# CCDC90B (Coiled-coil domain containing 90B) in Macaca fascicularis [A0A2K5WFP1]

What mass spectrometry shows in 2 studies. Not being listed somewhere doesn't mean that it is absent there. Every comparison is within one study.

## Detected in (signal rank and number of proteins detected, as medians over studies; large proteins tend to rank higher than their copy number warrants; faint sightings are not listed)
- liver; rank 1500 of 4300 (1 study)
- cerebral cortex; rank 2600 of 5300 (1 study)
- spinal cord; rank 3400 of 5200 (1 study)